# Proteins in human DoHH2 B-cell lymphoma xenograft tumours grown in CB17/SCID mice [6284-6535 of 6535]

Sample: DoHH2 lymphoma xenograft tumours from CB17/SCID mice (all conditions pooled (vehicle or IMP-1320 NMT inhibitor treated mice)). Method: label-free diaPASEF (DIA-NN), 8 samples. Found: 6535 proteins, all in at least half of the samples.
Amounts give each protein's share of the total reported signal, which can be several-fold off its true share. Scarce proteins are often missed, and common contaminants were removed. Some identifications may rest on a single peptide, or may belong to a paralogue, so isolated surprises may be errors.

| gene | description | amount (ppm) | found in |
| --- | --- | --- | --- |
| DGAT1 | Diacylglycerol O-acyltransferase 1 | 2.3 | 7/8 |
| COP1 | E3 ubiquitin-protein ligase COP1 | 2.2 | 5/8 |
| TPPP | Tubulin polymerization-promoting protein | 2.2 | 5/8 |
| MCUR1 | Mitochondrial calcium uniporter regulator 1 | 2.2 | 7/8 |
| NME4 | Nucleoside diphosphate kinase, mitochondrial | 2.2 | 8/8 |
| PON1 | Serum paraoxonase/arylesterase 1 | 2.2 | 7/8 |
| USP32 | Ubiquitin carboxyl-terminal hydrolase 32 | 2.2 | 8/8 |
| HPS1 | BLOC-3 complex member HPS1 | 2.2 | 6/8 |
| RICTOR | Rapamycin-insensitive companion of mTOR | 2.2 | 5/8 |
| ZNF362 | Zinc finger protein 362 | 2.2 | 4/8 |
| IMP4 | U3 small nucleolar ribonucleoprotein protein IMP4 | 2.2 | 7/8 |
| KLHL6 | Kelch-like protein 6 | 2.2 | 6/8 |
| PRKD3/PRKD1 | Serine/threonine-protein kinase D3 | 2.2 | 8/8 |
| RIOK3 | Serine/threonine-protein kinase RIO3 | 2.2 | 8/8 |
| AGPAT3 | 1-acyl-sn-glycerol-3-phosphate acyltransferase gamma | 2.2 | 7/8 |
| ACBD7 | Acyl-CoA-binding domain-containing protein 7 | 2.2 | 5/8 |
| MAP2K6 | Dual specificity mitogen-activated protein kinase kinase 6 | 2.2 | 4/8 |
| SENP8 | Sentrin-specific protease 8 | 2.2 | 4/8 |
| KIF18A | Kinesin-like protein KIF18A | 2.2 | 8/8 |
| UGT2B4/UGT2B11/UGT2B7/… | UDP-glucuronosyltransferase 2B4 | 2.2 | 5/8 |
| NBAS | NBAS subunit of NRZ tethering complex | 2.1 | 7/8 |
| ZBTB33 | Transcriptional regulator Kaiso | 2.1 | 8/8 |
| EEF1AKMT1 | EEF1A lysine methyltransferase 1 | 2.1 | 6/8 |
| COG5 | Conserved oligomeric Golgi complex subunit 5 | 2.1 | 8/8 |
| SPPL2B | Signal peptide peptidase-like 2B | 2.1 | 5/8 |
| FAAP100 | Fanconi anemia core complex-associated protein 100 | 2.1 | 7/8 |
| TAB3 | TGF-beta-activated kinase 1 and MAP3K7-binding protein 3 | 2.1 | 8/8 |
| SYTL1 | Synaptotagmin-like protein 1 | 2.1 | 5/8 |
| AFMID | Kynurenine formamidase | 2.1 | 7/8 |
| ICE1 | Little elongation complex subunit 1 | 2.1 | 6/8 |
| STIL | SCL-interrupting locus protein | 2.1 | 8/8 |
| SNRNP25 | U11/U12 small nuclear ribonucleoprotein 25 kDa protein | 2.1 | 8/8 |
| UBTD1/UBTD2 | Ubiquitin domain-containing protein 1 | 2.1 | 6/8 |
| HEMK1 | MTRF1L release factor glutamine methyltransferase | 2.1 | 8/8 |
| UBXN2B | UBX domain-containing protein 2B | 2.1 | 8/8 |
| SLC7A1/SLC7A2 | High affinity cationic amino acid transporter 1 | 2.1 | 7/8 |
| LENG8 | Leukocyte receptor cluster member 8 | 2.1 | 7/8 |
| NEURL4 | Neuralized-like protein 4 | 2.1 | 5/8 |
| COG7 | Conserved oligomeric Golgi complex subunit 7 | 2 | 5/8 |
| WSB1 | WD repeat and SOCS box-containing protein 1 | 2 | 8/8 |
| HERC2 | E3 ubiquitin-protein ligase HERC2 | 2 | 5/8 |
| ICAM2 | Intercellular adhesion molecule 2 | 2 | 8/8 |
| TAF3 | Transcription initiation factor TFIID subunit 3 | 2 | 7/8 |
| ZBTB39 | Zinc finger and BTB domain-containing protein 39 | 2 | 8/8 |
| HASPIN | Serine/threonine-protein kinase haspin | 2 | 8/8 |
| FAM83D | Protein FAM83D | 2 | 4/8 |
| RHPN2 | Rhophilin-2 | 2 | 5/8 |
| TAGAP | T-cell activation Rho GTPase-activating protein | 2 | 5/8 |
| PBLD | Phenazine biosynthesis-like domain-containing protein | 1.9 | 8/8 |
| AP5Z1 | AP-5 complex subunit zeta-1 | 1.9 | 6/8 |
| RIC1 | Guanine nucleotide exchange factor subunit RIC1 | 1.9 | 8/8 |
| PHC1 | Polyhomeotic-like protein 1 | 1.9 | 8/8 |
| MTHFSD | Methenyltetrahydrofolate synthase domain-containing protein | 1.9 | 6/8 |
| MYLK2 | Myosin light chain kinase 2, skeletal/cardiac muscle | 1.9 | 5/8 |
| IFNGR1 | Interferon gamma receptor 1 | 1.9 | 8/8 |
| RAPGEF5 | Rap guanine nucleotide exchange factor 5 | 1.9 | 7/8 |
| WASF3 | Actin-binding protein WASF3 | 1.9 | 7/8 |
| AP5S1 | AP-5 complex subunit sigma-1 | 1.9 | 6/8 |
| GPAT3 | Glycerol-3-phosphate acyltransferase 3 | 1.9 | 6/8 |
| NCF4 | Neutrophil cytosol factor 4 | 1.9 | 7/8 |
| ITPKC | Inositol-trisphosphate 3-kinase C | 1.9 | 7/8 |
| MPV17L2 | Mpv17-like protein 2 | 1.9 | 6/8 |
| PCDHGB6/PCDHGA3/PCDHGC3/… | Protocadherin gamma-B6 | 1.9 | 8/8 |
| NDUFV3 | NADH dehydrogenase [ubiquinone] flavoprotein 3, mitochondrial | 1.9 | 5/8 |
| BRD2 | Bromodomain-containing protein 2 | 1.9 | 8/8 |
| ZC3H12A | Endoribonuclease ZC3H12A | 1.9 | 8/8 |
| NOTCH1/NOTCH3 | Neurogenic locus notch homolog protein 1 | 1.9 | 7/8 |
| FZD6 | Frizzled-6 | 1.9 | 8/8 |
| MTMR4 | Phosphatidylinositol-3,5-bisphosphate 3-phosphatase MTMR4 | 1.9 | 5/8 |
| VPS37B | Vacuolar protein sorting-associated protein 37B | 1.9 | 8/8 |
| PRKD1 | Serine/threonine-protein kinase D1 | 1.9 | 5/8 |
| KCTD17 | BTB/POZ domain-containing protein KCTD17 | 1.9 | 6/8 |
| MYPN | Myopalladin | 1.9 | 4/8 |
| YJU2B | Probable splicing factor YJU2B | 1.9 | 8/8 |
| DPF1 | Zinc finger protein neuro-d4 | 1.9 | 4/8 |
| ANKRD13D | Ankyrin repeat domain-containing protein 13D | 1.9 | 7/8 |
| H3C1/H3-3A/H3-4/… | Histone H3.1 | 1.9 | 4/8 |
| TINF2 | TERF1-interacting nuclear factor 2 | 1.9 | 8/8 |
| TULP3 | Tubby-related protein 3 | 1.9 | 4/8 |
| GXYLT1 | Glucoside xylosyltransferase 1 | 1.9 | 8/8 |
| RRP36 | Ribosomal RNA processing protein 36 homolog | 1.9 | 6/8 |
| KLF12 | Krueppel-like factor 12 | 1.9 | 8/8 |
| GSTA1/GSTA2/GSTA3 | Glutathione S-transferase A1 | 1.9 | 7/8 |
| RNF5 | E3 ubiquitin-protein ligase RNF5 | 1.9 | 7/8 |
| PEX1 | Peroxisomal ATPase PEX1 | 1.8 | 7/8 |
| MGST1 | Microsomal glutathione S-transferase 1 | 1.8 | 5/8 |
| ELK1 | ETS domain-containing protein Elk-1 | 1.8 | 5/8 |
| FBXL20 | F-box/LRR-repeat protein 20 | 1.8 | 8/8 |
| DROSHA | Ribonuclease 3 | 1.8 | 8/8 |
| APPBP2 | Amyloid protein-binding protein 2 | 1.8 | 4/8 |
| SPOP | Speckle-type POZ protein | 1.8 | 4/8 |
| PEX3 | Peroxisomal biogenesis factor 3 | 1.8 | 7/8 |
| ANKS1A | Ankyrin repeat and SAM domain-containing protein 1A | 1.8 | 8/8 |
| KCTD20 | BTB/POZ domain-containing protein KCTD20 | 1.8 | 8/8 |
| ANKRD27 | Ankyrin repeat domain-containing protein 27 | 1.8 | 8/8 |
| ZNF3 | Zinc finger protein 3 | 1.8 | 6/8 |
| EFCAB2 | Dynein regulatory complex protein 8 | 1.8 | 6/8 |
| PFKFB4 | 6-phosphofructo-2-kinase/fructose-2,6-bisphosphatase 4 | 1.8 | 4/8 |
| ACVRL1 | Activin receptor type-1-like | 1.8 | 6/8 |
| ZNF784 | Zinc finger protein 784 | 1.8 | 6/8 |
| TNFRSF10B | Tumor necrosis factor receptor superfamily member 10B | 1.7 | 8/8 |
| RWDD2B | RWD domain-containing protein 2B | 1.7 | 6/8 |
| CAMK2A | Calcium/calmodulin-dependent protein kinase type II subunit alpha | 1.7 | 4/8 |
| HMGXB3 | HMG domain-containing protein 3 | 1.7 | 5/8 |
| TMBIM6 | Bax inhibitor 1 | 1.7 | 4/8 |
| KPNA5 | Importin subunit alpha-6 | 1.7 | 8/8 |
| ATRN | Attractin | 1.7 | 8/8 |
| VPS8 | Vacuolar protein sorting-associated protein 8 homolog | 1.7 | 7/8 |
| AOC3 | Amine oxidase [copper-containing] 3 | 1.7 | 5/8 |
| PHLPP1 | PH domain leucine-rich repeat-containing protein phosphatase 1 | 1.7 | 6/8 |
| TTPAL | Alpha-tocopherol transfer protein-like | 1.7 | 5/8 |
| ELOVL1 | Very long chain fatty acid elongase 1 | 1.7 | 7/8 |
| NEPRO | Nucleolus and neural progenitor protein | 1.7 | 6/8 |
| SERPINB7 | Serpin B7 | 1.7 | 5/8 |
| ADAMTSL2 | ADAMTS-like protein 2 | 1.7 | 5/8 |
| BCL2L12 | Bcl-2-like protein 12 | 1.7 | 4/8 |
| ZNF580 | Zinc finger protein 580 | 1.7 | 7/8 |
| KIDINS220 | Kinase D-interacting substrate of 220 kDa | 1.7 | 6/8 |
| ICMT | Protein-S-isoprenylcysteine O-methyltransferase | 1.7 | 6/8 |
| SASH1/SAMSN1 | SAM and SH3 domain-containing protein 1 | 1.7 | 6/8 |
| FMNL2 | Formin-like protein 2 | 1.7 | 5/8 |
| INTS8 | Integrator complex subunit 8 | 1.6 | 7/8 |
| LPGAT1 | Acyl-CoA:lysophosphatidylglycerol acyltransferase 1 | 1.6 | 7/8 |
| SHPRH | E3 ubiquitin-protein ligase SHPRH | 1.6 | 6/8 |
| ZNF740 | Zinc finger protein 740 | 1.6 | 8/8 |
| TPRG1L | Tumor protein p63-regulated gene 1-like protein | 1.6 | 5/8 |
| SORBS2 | Sorbin and SH3 domain-containing protein 2 | 1.6 | 5/8 |
| AP4M1 | AP-4 complex subunit mu-1 | 1.6 | 8/8 |
| ISL2/ISL1 | Insulin gene enhancer protein ISL-2 | 1.6 | 4/8 |
| UBXN2A | UBX domain-containing protein 2A | 1.6 | 6/8 |
| HOMER1 | Homer protein homolog 1 | 1.6 | 4/8 |
| SNAPC2 | snRNA-activating protein complex subunit 2 | 1.6 | 7/8 |
| AKR1C3/AKR1C4/AKR1C1 | Aldo-keto reductase family 1 member C3 | 1.6 | 6/8 |
| RELCH | RAB11-binding protein RELCH | 1.6 | 7/8 |
| DMAC2 | Distal membrane-arm assembly complex protein 2 | 1.6 | 6/8 |
| RCBTB2 | RCC1 and BTB domain-containing protein 2 | 1.6 | 6/8 |
| DENND3 | DENN domain-containing protein 3 | 1.6 | 5/8 |
| FAM114A1 | Protein NOXP20 | 1.5 | 6/8 |
| WDTC1 | WD and tetratricopeptide repeats protein 1 | 1.5 | 6/8 |
| AUP1 | Lipid droplet-regulating VLDL assembly factor AUP1 | 1.5 | 4/8 |
| FAM193A | Protein FAM193A | 1.5 | 8/8 |
| MEX3B | RNA-binding protein MEX3B | 1.5 | 6/8 |
| SEMA3F | Semaphorin-3F | 1.5 | 4/8 |
| COG8 | Conserved oligomeric Golgi complex subunit 8 | 1.5 | 5/8 |
| B3GALT6 | Beta-1,3-galactosyltransferase 6 | 1.5 | 4/8 |
| MACIR | Macrophage immunometabolism regulator | 1.5 | 6/8 |
| CACNA1S | Voltage-dependent L-type calcium channel subunit alpha-1S | 1.5 | 4/8 |
| CMAHP | Inactive cytidine monophosphate-N-acetylneuraminic acid hydroxylase | 1.5 | 6/8 |
| PLAAT3/PLAAT5/PLAAT4 | Phospholipase A and acyltransferase 3 | 1.5 | 4/8 |
| PRXL2A | Peroxiredoxin-like 2A | 1.5 | 7/8 |
| ARMCX3 | Armadillo repeat-containing X-linked protein 3 | 1.5 | 5/8 |
| DDX10 | Probable ATP-dependent RNA helicase DDX10 | 1.5 | 4/8 |
| TRIM68 | E3 ubiquitin-protein ligase TRIM68 | 1.5 | 6/8 |
| PNPLA6 | Patatin-like phospholipase domain-containing protein 6 | 1.5 | 6/8 |
| MUS81 | Structure-specific endonuclease subunit MUS81 | 1.5 | 6/8 |
| NGDN | Neuroguidin | 1.5 | 6/8 |
| MAFF | Transcription factor MafF | 1.5 | 7/8 |
| ATR | Serine/threonine-protein kinase ATR | 1.5 | 7/8 |
| CRYL1 | Lambda-crystallin homolog | 1.5 | 4/8 |
| TBC1D25 | TBC1 domain family member 25 | 1.4 | 4/8 |
| CENPB | Major centromere autoantigen B | 1.4 | 5/8 |
| CHCHD6 | MICOS complex subunit MIC25 | 1.4 | 7/8 |
| ADH1B/ADH1C/ADH1A | All-trans-retinol dehydrogenase [NAD(+)] ADH1B | 1.4 | 5/8 |
| BCDIN3D | RNA 5'-monophosphate methyltransferase | 1.4 | 6/8 |
| TCN2 | Transcobalamin-2 | 1.4 | 4/8 |
| TREX1 | Three-prime repair exonuclease 1 | 1.4 | 5/8 |
| CEP112 | Centrosomal protein of 112 kDa | 1.4 | 5/8 |
| ZNF335 | Zinc finger protein 335 | 1.3 | 6/8 |
| MAP2K7 | Dual specificity mitogen-activated protein kinase kinase 7 | 1.3 | 5/8 |
| HMGXB4 | HMG domain-containing protein 4 | 1.3 | 6/8 |
| ESRRB/ESRRA | Steroid hormone receptor ERR2 | 1.3 | 8/8 |
| SUN1 | SUN domain-containing protein 1 | 1.3 | 6/8 |
| AP5B1 | AP-5 complex subunit beta-1 | 1.3 | 6/8 |
| MT-CO3 | Cytochrome c oxidase subunit 3 | 1.3 | 6/8 |
| DHCR24 | Delta(24)-sterol reductase | 1.3 | 4/8 |
| FBXL3 | F-box/LRR-repeat protein 3 | 1.3 | 4/8 |
| FERRY3 | Ferry endosomal RAB5 effector complex subunit 3 | 1.3 | 6/8 |
| PKMYT1 | Membrane-associated tyrosine- and threonine-specific cdc2-inhibitory kinase | 1.3 | 8/8 |
| DHCR7 | 7-dehydrocholesterol reductase | 1.3 | 4/8 |
| UTP23 | rRNA-processing protein UTP23 homolog | 1.3 | 6/8 |
| AMY1B/AMY1C/AMY1A/… | Alpha-amylase 1B | 1.3 | 5/8 |
| ETFRF1 | Electron transfer flavoprotein regulatory factor 1 | 1.3 | 5/8 |
| CAPN3 | Calpain-3 | 1.3 | 5/8 |
| CCDC59 | Thyroid transcription factor 1-associated protein 26 | 1.3 | 5/8 |
| ARFGEF1 | Brefeldin A-inhibited guanine nucleotide-exchange protein 1 | 1.3 | 6/8 |
| NSUN3 | tRNA (cytosine(34)-C(5))-methyltransferase, mitochondrial | 1.3 | 8/8 |
| PCMTD1 | Protein-L-isoaspartate O-methyltransferase domain-containing protein 1 | 1.2 | 6/8 |
| INPP4A | Inositol polyphosphate-4-phosphatase type I A | 1.2 | 5/8 |
| CLCN3/CLCN4/CLCN5 | H(+)/Cl(-) exchange transporter 3 | 1.2 | 5/8 |
| SLC12A5/SLC12A4/SLC12A6 | Solute carrier family 12 member 5 | 1.2 | 4/8 |
| TADA2B | Transcriptional adapter 2-beta | 1.2 | 6/8 |
| STK33 | Serine/threonine-protein kinase 33 | 1.2 | 7/8 |
| TAF5L | TAF5-like RNA polymerase II p300/CBP-associated factor-associated factor 65 kDa subunit 5L | 1.2 | 4/8 |
| DUS4L | tRNA-dihydrouridine(20a/20b) synthase [NAD(P)+]-like | 1.2 | 5/8 |
| NRIP2 | Nuclear receptor-interacting protein 2 | 1.2 | 6/8 |
| TBC1D10A | TBC1 domain family member 10A | 1.2 | 4/8 |
| DCAF4 | DDB1- and CUL4-associated factor 4 | 1.1 | 6/8 |
| RHBDD2 | Rhomboid domain-containing protein 2 | 1.1 | 8/8 |
| ITGA1 | Integrin alpha-1 | 1.1 | 5/8 |
| DTNA/DTNB | Dystrobrevin alpha | 1.1 | 5/8 |
| TERF1 | Telomeric repeat-binding factor 1 | 1.1 | 5/8 |
| SLC25A46 | Mitochondrial outer membrane protein SLC25A46 | 1.1 | 4/8 |
| MAPKAP1 | Target of rapamycin complex 2 subunit MAPKAP1 | 1.1 | 7/8 |
| MSMO1 | Methylsterol monooxygenase 1 | 1.1 | 7/8 |
| PDK4 | [Pyruvate dehydrogenase (acetyl-transferring)] kinase isozyme 4, mitochondrial | 1.1 | 4/8 |
| SPG7 | Mitochondrial inner membrane m-AAA protease component paraplegin | 1.1 | 6/8 |
| ZNF827 | Zinc finger protein 827 | 1.1 | 6/8 |
| TMEM41B | Transmembrane protein 41B | 1 | 7/8 |
| BTD | Biotinidase | 1 | 6/8 |
| ZNF395 | Zinc finger protein 395 | 1 | 4/8 |
| PARP10 | Protein mono-ADP-ribosyltransferase PARP10 | 1 | 6/8 |
| S100A16 | Protein S100-A16 | 1 | 5/8 |
| LATS1 | Serine/threonine-protein kinase LATS1 | 1 | 4/8 |
| ZNF629 | Zinc finger protein 629 | 1 | 5/8 |
| RP9 | Retinitis pigmentosa 9 protein | 1 | 4/8 |
| BNIP2/ATCAY | BCL2/adenovirus E1B 19 kDa protein-interacting protein 2 | 0.98 | 4/8 |
| IGFBP3 | Insulin-like growth factor-binding protein 3 | 0.98 | 4/8 |
| HPS5 | BLOC-2 complex member HPS5 | 0.98 | 6/8 |
| UBL5 | Ubiquitin-like protein 5 | 0.97 | 5/8 |
| FCGR2B/FCGR2C | Low affinity immunoglobulin gamma Fc region receptor II-b | 0.97 | 5/8 |
| BAHD1 | Bromo adjacent homology domain-containing 1 protein | 0.95 | 4/8 |
| NKAPD1 | Uncharacterized protein NKAPD1 | 0.94 | 4/8 |
| PTS | 6-pyruvoyl tetrahydrobiopterin synthase | 0.94 | 7/8 |
| F11R | Junctional adhesion molecule A | 0.92 | 4/8 |
| KDM8 | Bifunctional peptidase and arginyl-hydroxylase JMJD5 | 0.91 | 5/8 |
| DENND10/DENND10P1 | DENN domain-containing protein 10 | 0.91 | 5/8 |
| RIT1 | GTP-binding protein Rit1 | 0.89 | 4/8 |
| TRAK1 | Trafficking kinesin-binding protein 1 | 0.88 | 5/8 |
| DCAKD | Dephospho-CoA kinase domain-containing protein | 0.86 | 6/8 |
| MADD | MAP kinase-activating death domain protein | 0.85 | 4/8 |
| SUPT3H | Transcription initiation protein SPT3 homolog | 0.85 | 5/8 |
| SAMD4B | Protein Smaug homolog 2 | 0.81 | 7/8 |
| PRIMPOL | DNA-directed primase/polymerase protein | 0.81 | 6/8 |
| TRAIP | E3 ubiquitin-protein ligase TRAIP | 0.8 | 8/8 |
| KCT2 | Keratinocyte-associated transmembrane protein 2 | 0.76 | 6/8 |
| PXMP2 | Peroxisomal membrane protein 2 | 0.76 | 7/8 |
| UNC45B | Protein unc-45 homolog B | 0.74 | 4/8 |
| SH2D3C | SH2 domain-containing protein 3C | 0.73 | 4/8 |
| FLVCR1 | Choline/ethanolamine transporter FLVCR1 | 0.72 | 8/8 |
| ODF2 | Outer dense fiber protein 2 | 0.68 | 4/8 |
| NEK4 | Serine/threonine-protein kinase Nek4 | 0.63 | 5/8 |
| C1D | Nuclear nucleic acid-binding protein C1D | 0.62 | 4/8 |
| PLCB4 | 1-phosphatidylinositol 4,5-bisphosphate phosphodiesterase beta-4 | 0.57 | 7/8 |
| RBM47 | RNA-binding protein 47 | 0.56 | 6/8 |
| INF2 | Inverted formin-2 | 0.55 | 4/8 |
| RNF170 | E3 ubiquitin-protein ligase RNF170 | 0.5 | 6/8 |
| RIMKLB | Beta-citrylglutamate synthase B | 0.35 | 4/8 |
| KIAA0586 | Protein TALPID3 | 0.34 | 5/8 |
| FOXM1 | Forkhead box protein M1 | 0.32 | 4/8 |
| DMXL2 | DmX-like protein 2 | 0.31 | 5/8 |
| SLC41A3 | Solute carrier family 41 member 3 | 0.28 | 5/8 |
| BBX | HMG box transcription factor BBX | 0.25 | 4/8 |